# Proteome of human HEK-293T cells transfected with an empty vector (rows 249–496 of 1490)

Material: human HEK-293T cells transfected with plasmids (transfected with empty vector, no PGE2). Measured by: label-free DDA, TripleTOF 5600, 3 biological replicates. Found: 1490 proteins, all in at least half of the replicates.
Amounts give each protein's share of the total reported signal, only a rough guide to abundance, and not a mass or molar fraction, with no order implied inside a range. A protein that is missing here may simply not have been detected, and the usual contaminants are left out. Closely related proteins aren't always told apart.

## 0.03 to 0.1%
Symbol	Protein
AARS1	Alanine--tRNA ligase, cytoplasmic
ABCE1	ATP-binding cassette sub-family E member 1
ACAT1	Acetyl-CoA acetyltransferase, mitochondrial
AHSA1	Activator of 90 kDa heat shock protein ATPase homolog 1
AIFM1	Apoptosis-inducing factor 1, mitochondrial
AK2	Adenylate kinase 2, mitochondrial
ALDH18A1	Delta-1-pyrroline-5-carboxylate synthase
ALYREF	THO complex subunit 4
AMOT	Angiomotin
ANP32B	Acidic leucine-rich nuclear phosphoprotein 32 family member B
ANXA2/ANXA2P2	Annexin A2
ANXA6	Annexin A6
APEX1	DNA repair nuclease/redox regulator APEX1
API5	Apoptosis inhibitor 5
APRT	Adenine phosphoribosyltransferase
ARHGDIA	Rho GDP-dissociation inhibitor 1
ATAD3A	ATPase family AAA domain-containing protein 3A
ATP5F1C	ATP synthase F(1) complex subunit gamma, mitochondrial
ATP5PO	ATP synthase peripheral stalk subunit OSCP, mitochondrial
BOLA2	BolA-like protein 2
BTF3	Transcription factor BTF3
BUB3	Mitotic checkpoint protein BUB3
BZW1	eIF5-mimic protein 2
CAD	Multifunctional protein CAD
CAND1	Cullin-associated NEDD8-dissociated protein 1
CAP1	Adenylyl cyclase-associated protein 1
CBR1	Carbonyl reductase [NADPH] 1
CBX3	Chromobox protein homolog 3
CDC37	Hsp90 co-chaperone Cdc37
CDK1	Cyclin-dependent kinase 1
CHORDC1	Cysteine and histidine-rich domain-containing protein 1
CNBP	CCHC-type zinc finger nucleic acid binding protein
COPA	Coatomer subunit alpha
COPB2	Coatomer subunit beta'
COX4I1	Cytochrome c oxidase subunit 4 isoform 1, mitochondrial
CPNE3	Copine-3
CS	Citrate synthase, mitochondrial
CSDE1	Cold shock domain-containing protein E1
CTPS1	CTP synthase 1
CYCS	Cytochrome c
DDB1	DNA damage-binding protein 1
DDT/DDTL	D-dopachrome decarboxylase
DDX1	ATP-dependent RNA helicase DDX1
DHX15	ATP-dependent RNA helicase DHX15
DNAJA1	DnaJ homolog subfamily A member 1
DPYSL5	Dihydropyrimidinase-related protein 5
DUT	Deoxyuridine 5'-triphosphate nucleotidohydrolase, mitochondrial
ECHS1	Enoyl-CoA hydratase, mitochondrial
EIF1	Eukaryotic translation initiation factor 1
EIF1AX/EIF1AY	Eukaryotic translation initiation factor 1A, X-chromosomal
EIF2S1	Eukaryotic translation initiation factor 2 subunit 1
EIF2S3/EIF2S3B	Eukaryotic translation initiation factor 2 subunit 3
EIF3B	Eukaryotic translation initiation factor 3 subunit B
EIF3C/EIF3CL	Eukaryotic translation initiation factor 3 subunit C
EIF3D	Eukaryotic translation initiation factor 3 subunit D
EIF3F	Eukaryotic translation initiation factor 3 subunit F
EIF3I	Eukaryotic translation initiation factor 3 subunit I
EIF4G1	Eukaryotic translation initiation factor 4 gamma 1
EIF4H	Eukaryotic translation initiation factor 4H
EIF5	Eukaryotic translation initiation factor 5
ELAVL1	ELAV-like protein 1
ERH	Enhancer of rudimentary homolog
ERP29	Endoplasmic reticulum resident protein 29
ESD	S-formylglutathione hydrolase
ETF1	Eukaryotic peptide chain release factor subunit 1
ETFA	Electron transfer flavoprotein subunit alpha, mitochondrial
ETFB	Electron transfer flavoprotein subunit beta
EZR	Ezrin
FABP5	Fatty acid-binding protein 5
FARSB	Phenylalanine--tRNA ligase beta subunit
FAU	Ubiquitin-like FUBI-ribosomal protein eS30 fusion protein
FBL	rRNA 2'-O-methyltransferase fibrillarin
FKBP1A	Peptidyl-prolyl cis-trans isomerase FKBP1A
FKBP3	Peptidyl-prolyl cis-trans isomerase FKBP3
FLNA	Filamin-A
FLNB	Filamin-B
FUBP1	Far upstream element-binding protein 1
GARS1	Glycine--tRNA ligase
GMPS	GMP synthase [glutamine-hydrolyzing]
GNB2	Guanine nucleotide-binding protein G(I)/G(S)/G(T) subunit beta-2
GTF2I	General transcription factor II-I
H1-2	Histone H1.2
H2AZ2/H2AZ1	Histone H2A.V
HADHA	Trifunctional enzyme subunit alpha, mitochondrial
HDAC2	Histone deacetylase 2
HINT1	Adenosine 5'-monophosphoramidase HINT1
HMGB2	High mobility group protein B2
HMGB3	High mobility group protein B3
HNRNPAB	Heterogeneous nuclear ribonucleoprotein A/B
HNRNPDL	Heterogeneous nuclear ribonucleoprotein D-like
HNRNPF	Heterogeneous nuclear ribonucleoprotein F
HNRNPR	Heterogeneous nuclear ribonucleoprotein R
HSD17B10	3-hydroxyacyl-CoA dehydrogenase type-2
HSD17B4	Peroxisomal multifunctional enzyme type 2
HSP90AB2P	Putative heat shock protein HSP 90-beta 2
IARS1	Isoleucine--tRNA ligase, cytoplasmic
IMMT	MICOS complex subunit MIC60
IPO7	Importin-7
IQGAP1	Ras GTPase-activating-like protein IQGAP1
KARS1	Lysine--tRNA ligase
KHDRBS1	KH domain-containing, RNA-binding, signal transduction-associated protein 1
LARS1	Leucine--tRNA ligase, cytoplasmic
LMNA	Prelamin-A/C
LRRC59	Leucine-rich repeat-containing protein 59
LTA4H	Leukotriene A-4 hydrolase
LUC7L2	Putative RNA-binding protein Luc7-like 2
MACROH2A1	Core histone macro-H2A.1
MAPRE1	Microtubule-associated protein RP/EB family member 1
MARS1	Methionine--tRNA ligase, cytoplasmic
MAT2A	S-adenosylmethionine synthase isoform type-2
MCM2	DNA replication licensing factor MCM2
MCM3	DNA replication licensing factor MCM3
MCM4	DNA replication licensing factor MCM4
MCM5	DNA replication licensing factor MCM5
MCM6	DNA replication licensing factor MCM6
MCM7	DNA replication licensing factor MCM7
MYL12A/MYL12B/MYL9	Myosin regulatory light chain 12A
NAA15	N-alpha-acetyltransferase 15, NatA auxiliary subunit
NAP1L1	Nucleosome assembly protein 1-like 1
NAP1L4	Nucleosome assembly protein 1-like 4
NOP58	Nucleolar protein 58
NUDC	Nuclear migration protein nudC
OAT	Ornithine aminotransferase, mitochondrial
OLA1	Obg-like ATPase 1
PABPC4	Polyadenylate-binding protein 4
PCBP2	Poly(rC)-binding protein 2
PDCD5	Programmed cell death protein 5
PDCD6IP	Programmed cell death 6-interacting protein
PDHB	Pyruvate dehydrogenase E1 component subunit beta, mitochondrial
PFDN2	Prefoldin subunit 2
PGD	6-phosphogluconate dehydrogenase, decarboxylating
PGRMC1	Membrane-associated progesterone receptor component 1
PNP	Purine nucleoside phosphorylase
PPP1CA	Serine/threonine-protein phosphatase PP1-alpha catalytic subunit
PRDX3	Thioredoxin-dependent peroxide reductase, mitochondrial
PRDX4	Peroxiredoxin-4
PRDX5	Peroxiredoxin-5, mitochondrial
PRKCSH	Glucosidase 2 subunit beta
PRMT1	Protein arginine N-methyltransferase 1
PRMT5	Protein arginine N-methyltransferase 5
PRPF19	Pre-mRNA-processing factor 19
PRPF8	Pre-mRNA-processing-splicing factor 8
PRPS1	Ribose-phosphate pyrophosphokinase 1
PSAP	Prosaposin
PSMA1	Proteasome subunit alpha type-1
PSMA3	Proteasome subunit alpha type-3
PSMA4	Proteasome subunit alpha type-4
PSMA5	Proteasome subunit alpha type-5
PSMA6	Proteasome subunit alpha type-6
PSMA7	Proteasome subunit alpha type-7
PSMB1	Proteasome subunit beta type-1
PSMB5	Proteasome subunit beta type-5
PSMC2	26S proteasome regulatory subunit 7
PSMC3	26S proteasome regulatory subunit 6A
PSMC4	26S proteasome regulatory subunit 6B
PSMC5	26S proteasome regulatory subunit 8
PSMC6	26S proteasome regulatory subunit 10B
PSMD1	26S proteasome non-ATPase regulatory subunit 1
PSMD11	26S proteasome non-ATPase regulatory subunit 11
PSMD12	26S proteasome non-ATPase regulatory subunit 12
PSMD3	26S proteasome non-ATPase regulatory subunit 3
PSME3	Proteasome activator complex subunit 3
PTMA	Prothymosin alpha
PUF60	Poly(U)-binding-splicing factor PUF60
PYGL	Glycogen phosphorylase, liver form
QARS1	Glutamine--tRNA ligase
RAD23B	UV excision repair protein RAD23 homolog B
RANGAP1	Ran GTPase-activating protein 1
RARS1	Arginine--tRNA ligase, cytoplasmic
RBM14	RNA-binding protein 14
RCC1	Regulator of chromosome condensation
RCC2	Protein RCC2
RPA1	Replication protein A 70 kDa DNA-binding subunit
RPL13A	Large ribosomal subunit protein uL13
RPL19	Large ribosomal subunit protein eL19
RPL21	Large ribosomal subunit protein eL21
RPL31	Large ribosomal subunit protein eL31
RPL32	Large ribosomal subunit protein eL32
RPL34	Large ribosomal subunit protein eL34
RPL35	Large ribosomal subunit protein uL29
RPL35A	Large ribosomal subunit protein eL33
RPL36	Large ribosomal subunit protein eL36
RPL38	Large ribosomal subunit protein eL38
RPLP1	Large ribosomal subunit protein P1
RPN1	Dolichyl-diphosphooligosaccharide--protein glycosyltransferase subunit 1
RPS21	Small ribosomal subunit protein eS21
RPS23	Small ribosomal subunit protein uS12
RPS24	Small ribosomal subunit protein eS24
RPS26/RPS26P11	Small ribosomal subunit protein eS26
RPS27	Small ribosomal subunit protein eS27
RPS28	Small ribosomal subunit protein eS28
RPS29	Small ribosomal subunit protein uS14
RRM1	Ribonucleoside-diphosphate reductase large subunit
RTCB	RNA-splicing ligase RtcB homolog
RUVBL1	RuvB-like 1
SARNP	SAP domain-containing ribonucleoprotein
SARS1	Serine--tRNA ligase, cytoplasmic
SEPTIN2	Septin-2
SERPINH1	Serpin H1
SF3A1	Splicing factor 3A subunit 1
SF3A3	Splicing factor 3A subunit 3
SF3B1	Splicing factor 3B subunit 1
SF3B2	Splicing factor 3B subunit 2
SHMT2	Serine hydroxymethyltransferase, mitochondrial
SNRNP200	U5 small nuclear ribonucleoprotein 200 kDa helicase
SNRNP70	U1 small nuclear ribonucleoprotein 70 kDa
SNRPD1	Small nuclear ribonucleoprotein Sm D1
SNRPD2	Small nuclear ribonucleoprotein Sm D2
SNRPD3	Small nuclear ribonucleoprotein Sm D3
SNRPE	Small nuclear ribonucleoprotein E
SNRPN/SNRPB	Small nuclear ribonucleoprotein-associated protein N
SPTAN1	Spectrin alpha chain, non-erythrocytic 1
SRM	Spermidine synthase
SRP9	Signal recognition particle 9 kDa protein
SRRM2	Serine/arginine repetitive matrix protein 2
SRSF2	Serine/arginine-rich splicing factor 2
SRSF6	Serine/arginine-rich splicing factor 6
SRSF7	Serine/arginine-rich splicing factor 7
SSBP1	Single-stranded DNA-binding protein, mitochondrial
SSRP1	FACT complex subunit SSRP1
STMN1	Stathmin
STRAP	Serine-threonine kinase receptor-associated protein
SUB1	Activated RNA polymerase II transcriptional coactivator p15
SUMO2	Small ubiquitin-related modifier 2
SUPT16H	FACT complex subunit SPT16
TBCA	Tubulin-specific chaperone A
TLN1	Talin-1
TOP1	DNA topoisomerase 1
TOP2A	DNA topoisomerase 2-alpha
TPM3	Tropomyosin alpha-3 chain
TPR	Nucleoprotein TPR
TPT1	Translationally-controlled tumor protein
TRAP1	Heat shock protein 75 kDa, mitochondrial
TUBA1C	Tubulin alpha-1C chain
TUBB8	Tubulin beta-8 chain
TXNDC5	Thioredoxin domain-containing protein 5
U2AF1/U2AF1L4	Splicing factor U2AF 35 kDa subunit
U2AF2	Splicing factor U2AF 65 kDa subunit
UBA2	SUMO-activating enzyme subunit 2
UBE2L3	Ubiquitin-conjugating enzyme E2 L3
UBE2N	Ubiquitin-conjugating enzyme E2 N
UQCRC2	Cytochrome b-c1 complex subunit 2, mitochondrial
VCL	Vinculin
XPO1	Exportin-1
YBX1	Y-box-binding protein 1
YWHAB	14-3-3 protein beta/alpha
YWHAG	14-3-3 protein gamma
YWHAQ	14-3-3 protein theta